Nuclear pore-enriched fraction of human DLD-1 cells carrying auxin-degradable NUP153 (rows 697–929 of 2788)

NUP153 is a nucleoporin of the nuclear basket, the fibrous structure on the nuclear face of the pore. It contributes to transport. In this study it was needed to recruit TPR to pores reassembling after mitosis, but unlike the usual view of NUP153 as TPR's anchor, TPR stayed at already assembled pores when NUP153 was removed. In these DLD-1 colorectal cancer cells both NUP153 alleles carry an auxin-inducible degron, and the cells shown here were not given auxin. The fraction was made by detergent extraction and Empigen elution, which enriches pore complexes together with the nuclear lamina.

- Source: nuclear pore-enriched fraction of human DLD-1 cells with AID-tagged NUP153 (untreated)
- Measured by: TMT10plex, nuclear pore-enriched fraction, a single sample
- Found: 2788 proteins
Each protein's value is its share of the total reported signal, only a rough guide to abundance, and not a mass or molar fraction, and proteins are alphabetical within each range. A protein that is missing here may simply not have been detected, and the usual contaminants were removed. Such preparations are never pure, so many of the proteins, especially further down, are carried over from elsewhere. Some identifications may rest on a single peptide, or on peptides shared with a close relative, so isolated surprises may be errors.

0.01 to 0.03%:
gene	protein name
ACAA1	3-ketoacyl-CoA thiolase, peroxisomal
ACLY	ATP-citrate synthase
ACTR1A	Alpha-centractin
ACTR5	Actin-related protein 5
AIFM1	Apoptosis-inducing factor 1, mitochondrial
ALPP	Alkaline phosphatase, placental type
ANAPC1	Anaphase-promoting complex subunit 1
AQR	RNA helicase aquarius
ARID1B	AT-rich interactive domain-containing protein 1B
ASPH	Aspartyl/asparaginyl beta-hydroxylase
ATP2A2	Sarcoplasmic/endoplasmic reticulum calcium ATPase 2
ATP6V1A	V-type proton ATPase catalytic subunit A
ATP8B1	Phospholipid-transporting ATPase IC
ATXN2	Ataxin-2
BAZ1B	Tyrosine-protein kinase BAZ1B
BRPF1	Peregrin
BUD13	BUD13 homolog
C2CD5	C2 domain-containing protein 5
CALR	Calreticulin
CAPRIN1	Caprin-1
CAVIN1	Caveolae-associated protein 1
CBX4	E3 SUMO-protein ligase CBX4
CBX8	Chromobox protein homolog 8
CCAR1	Cell division cycle and apoptosis regulator protein 1
CD2BP2	CD2 antigen cytoplasmic tail-binding protein 2
CDC27	Cell division cycle protein 27 homolog
CEP170	Centrosomal protein of 170 kDa
CEP170B	Centrosomal protein of 170 kDa protein B
CHAF1A	Chromatin assembly factor 1 subunit A
CHD7	Chromodomain-helicase-DNA-binding protein 7
CMTR1	Cap-specific mRNA (nucleoside-2'-O-)-methyltransferase 1
COIL	Coilin
CPSF4	Cleavage and polyadenylation specificity factor subunit 4
CREB1	Cyclic AMP-responsive element-binding protein 1
CSNK1A1	Casein kinase I isoform alpha
CSNK1E	Casein kinase I isoform epsilon
CSNK1G3	Casein kinase I isoform gamma-3
CSRP2	Cysteine and glycine-rich protein 2
CWC22	Pre-mRNA-splicing factor CWC22 homolog
CYFIP1	Cytoplasmic FMR1-interacting protein 1
DDX3Y	ATP-dependent RNA helicase DDX3Y
DDX50	ATP-dependent RNA helicase DDX50
DDX52	Probable ATP-dependent RNA helicase DDX52
DHX57	Putative ATP-dependent RNA helicase DHX57
DNAJA2	DnaJ homolog subfamily A member 2
DNAJB1	DnaJ homolog subfamily B member 1
DNAJC2	DnaJ homolog subfamily C member 2
DOCK7	Dedicator of cytokinesis protein 7
DRG1	Developmentally-regulated GTP-binding protein 1
DTX3L	E3 ubiquitin-protein ligase DTX3L
EDF1	Endothelial differentiation-related factor 1
EEF1G	Elongation factor 1-gamma
EHMT1	Histone-lysine N-methyltransferase EHMT1
EHMT2	Histone-lysine N-methyltransferase EHMT2
EIF2AK2	Interferon-induced, double-stranded RNA-activated protein kinase
EIF2S1	Eukaryotic translation initiation factor 2 subunit 1
EIF3B	Eukaryotic translation initiation factor 3 subunit B
EIF3C	Eukaryotic translation initiation factor 3 subunit C
EMC1	ER membrane protein complex subunit 1
ENAH	Protein enabled homolog
ENO1	Alpha-enolase
EPC2	Enhancer of polycomb homolog 2
EXOSC7	Exosome complex component RRP42
FAM120A	Constitutive coactivator of PPAR-gamma-like protein 1
FARP1	FERM, ARHGEF and pleckstrin domain-containing protein 1
FASN	Fatty acid synthase
FNBP4	Formin-binding protein 4
FNDC3A	Fibronectin type-III domain-containing protein 3A
GLYR1	Cytokine-like nuclear factor N-PAC
GNL3	Guanine nucleotide-binding protein-like 3
GOLGA3	Golgin subfamily A member 3
GPATCH8	G patch domain-containing protein 8
GRWD1	Glutamate-rich WD repeat-containing protein 1
GSK3B	Glycogen synthase kinase-3 beta
GTF2E2	Transcription initiation factor IIE subunit beta
GTF2H1	General transcription factor IIH subunit 1
H2BC12	Histone H2B type 1-K
HIRA	Protein HIRA
HMGA1	High mobility group protein HMG-I/HMG-Y
HMGN1	Non-histone chromosomal protein HMG-14
HNRNPH1	Heterogeneous nuclear ribonucleoprotein H
HNRNPUL1	Heterogeneous nuclear ribonucleoprotein U-like protein 1
HSPB1	Heat shock protein beta-1
HSPD1	60 kDa heat shock protein, mitochondrial
HSPE1	10 kDa heat shock protein, mitochondrial
ILKAP	Integrin-linked kinase-associated serine/threonine phosphatase 2C
ITPR3	Inositol 1,4,5-trisphosphate-gated calcium channel ITPR3
JMJD1C	Probable JmjC domain-containing histone demethylation protein 2C
KANSL1	KAT8 regulatory NSL complex subunit 1
KAT7	Histone acetyltransferase KAT7
KIF20B	Kinesin-like protein KIF20B
KIF21A	Kinesin-like protein KIF21A
KIFC1	Kinesin-like protein KIFC1
LASP1	LIM and SH3 domain protein 1
LENG8	Leukocyte receptor cluster member 8
LIN54	Protein lin-54 homolog
LLGL2	LLGL scribble cell polarity complex component 2
LRWD1	Leucine-rich repeat and WD repeat-containing protein 1
MAGI3	Membrane-associated guanylate kinase, WW and PDZ domain-containing protein 3
MAP1S	Microtubule-associated protein 1S
MAP4K4	Mitogen-activated protein kinase kinase kinase kinase 4
MARK2	Serine/threonine-protein kinase MARK2
MBD2	Methyl-CpG-binding domain protein 2
MED13L	Mediator of RNA polymerase II transcription subunit 13-like
MED23	Mediator of RNA polymerase II transcription subunit 23
MED4	Mediator of RNA polymerase II transcription subunit 4
METAP2	Methionine aminopeptidase 2
MIDEAS	Mitotic deacetylase-associated SANT domain protein
MIOS	GATOR2 complex protein MIOS
MOGS	Mannosyl-oligosaccharide glucosidase
MTCL1	Microtubule cross-linking factor 1
MVP	Major vault protein
MYO5A	Unconventional myosin-Va
MYO5B	Unconventional myosin-Vb
NARS1	Asparagine--tRNA ligase, cytoplasmic
NELFE	Negative elongation factor E
NHERF2	Na(+)/H(+) exchange regulatory cofactor NHE-RF2
NHSL1	NHS-like protein 1
NHSL3	NHS-like protein 3
NMT1	Glycylpeptide N-tetradecanoyltransferase 1
NOC2L	Nucleolar complex protein 2 homolog
NOP14	Nucleolar protein 14
NSD2	Histone-lysine N-methyltransferase NSD2
NSMCE2	E3 SUMO-protein ligase NSE2
NSRP1	Nuclear speckle splicing regulatory protein 1
NUFIP2	FMR1-interacting protein NUFIP2
PAF1	RNA polymerase II-associated factor 1 homolog
PALS1	Protein PALS1
PDIA3	Protein disulfide-isomerase A3
PDLIM5	PDZ and LIM domain protein 5
PDLIM7	PDZ and LIM domain protein 7
PHF2	Lysine-specific demethylase PHF2
PHF5A	PHD finger-like domain-containing protein 5A
PIN4	Peptidyl-prolyl cis-trans isomerase NIMA-interacting 4
POLR1G	DNA-directed RNA polymerase I subunit RPA34
POLR2A	DNA-directed RNA polymerase II subunit RPB1
POP1	Ribonucleases P/MRP protein subunit POP1
PPFIA1	Liprin-alpha-1
PPIF	Peptidyl-prolyl cis-trans isomerase F, mitochondrial
PPIH	Peptidyl-prolyl cis-trans isomerase H
PPIL1	Peptidyl-prolyl cis-trans isomerase-like 1
PPIL2	RING-type E3 ubiquitin-protein ligase PPIL2
PPIL4	Peptidyl-prolyl cis-trans isomerase-like 4
PPP1R9A	Neurabin-1
PQBP1	Polyglutamine-binding protein 1
PRDX2	Peroxiredoxin-2
PRPF38B	Pre-mRNA-splicing factor 38B
PTPRK	Receptor-type tyrosine-protein phosphatase kappa
PWP1	Periodic tryptophan protein 1 homolog
PYCR1	Pyrroline-5-carboxylate reductase 1, mitochondrial
RBM15B	Putative RNA-binding protein 15B
RBM17	Splicing factor 45
RBM22	Pre-mRNA-splicing factor RBM22
RBM8A	RNA-binding protein 8A
RBMXL1	RNA binding motif protein, X-linked-like-1
RCL1	RNA 3'-terminal phosphate cyclase-like protein
RFC4	Replication factor C subunit 4
ROCK2	Rho-associated protein kinase 2
RPL10A	Large ribosomal subunit protein uL1
RPL11	Large ribosomal subunit protein uL5
RPL24	Large ribosomal subunit protein eL24
RPL28	Large ribosomal subunit protein eL28
RPLP2	Large ribosomal subunit protein P2
RPS11	Small ribosomal subunit protein uS17
RPS19	Small ribosomal subunit protein eS19
RPS3	Small ribosomal subunit protein uS3
RREB1	Ras-responsive element-binding protein 1
RRP8	Ribosomal RNA-processing protein 8
RSBN1	Lysine-specific demethylase 9
RSRC2	Arginine/serine-rich coiled-coil protein 2
RTF1	RNA polymerase-associated protein RTF1 homolog
SARG	Specifically androgen-regulated gene protein
SCRIB	Protein scribble homolog
SH3BP4	SH3 domain-binding protein 4
SH3PXD2B	SH3 and PX domain-containing protein 2B
SHROOM3	Protein Shroom3
SIPA1L3	Signal-induced proliferation-associated 1-like protein 3
SKIC8	Superkiller complex protein 8
SKP1	S-phase kinase-associated protein 1
SLC12A2	Solute carrier family 12 member 2
SMARCAL1	SWI/SNF-related matrix-associated actin-dependent regulator of chromatin subfamily A-like protein 1
SMARCB1	SWI/SNF-related matrix-associated actin-dependent regulator of chromatin subfamily B member 1
SMNDC1	Survival of motor neuron-related-splicing factor 30
SNRPB	Small nuclear ribonucleoprotein-associated proteins B and B'
SNRPD2	Small nuclear ribonucleoprotein Sm D2
SNRPF	Small nuclear ribonucleoprotein F
SORBS2	Sorbin and SH3 domain-containing protein 2
SPECC1	Cytospin-B
SPECC1L	Cytospin-A
SPTBN2	Spectrin beta chain, non-erythrocytic 2
SRCAP	Helicase SRCAP
SREK1	Splicing regulatory glutamine/lysine-rich protein 1
SRPK1	SRSF protein kinase 1
SRSF10	Serine/arginine-rich splicing factor 10
SRSF2	Serine/arginine-rich splicing factor 2
STIP1	Stress-induced-phosphoprotein 1
SUMO3	Small ubiquitin-related modifier 3
TAF4	Transcription initiation factor TFIID subunit 4
TAF9	Transcription initiation factor TFIID subunit 9
TBL1XR1	F-box-like/WD repeat-containing protein TBL1XR1
TCF20	Transcription factor 20
TENT4B	Terminal nucleotidyltransferase 4B
TFCP2	Alpha-globin transcription factor CP2
TFIP11	Tuftelin-interacting protein 11
THYN1	Thymocyte nuclear protein 1
TPP2	Tripeptidyl-peptidase 2
TRA2A	Transformer-2 protein homolog alpha
TRMT1L	tRNA (guanine(27)-N(2))-dimethyltransferase
TUBA1C	Tubulin alpha-1C chain
TWF1	Twinfilin-1
TXLNG	Gamma-taxilin
UBN1	Ubinuclein-1
UHRF2	E3 ubiquitin-protein ligase UHRF2
UIMC1	BRCA1-A complex subunit RAP80
USP6NL	USP6 N-terminal-like protein
UTP18	U3 small nucleolar RNA-associated protein 18 homolog
UTP3	Something about silencing protein 10
VDAC2	Non-selective voltage-gated ion channel VDAC2
VRK2	Serine/threonine-protein kinase VRK2
WAC	WW domain-containing adapter protein with coiled-coil
WAPL	Wings apart-like protein homolog
WBP11	WW domain-binding protein 11
XRN1	5'-3' exoribonuclease 1
YTHDC2	3'-5' RNA helicase YTHDC2
YTHDF3	YTH domain-containing family protein 3
ZBTB7B	Zinc finger and BTB domain-containing protein 7B
ZC3H14	Zinc finger CCCH domain-containing protein 14
ZC3HAV1	Zinc finger CCCH-type antiviral protein 1
ZMYM3	Zinc finger MYM-type protein 3
ZNF318	Zinc finger protein 318
ZNF326	DBIRD complex subunit ZNF326
ZNF592	Zinc finger protein 592
ZNF687	Zinc finger protein 687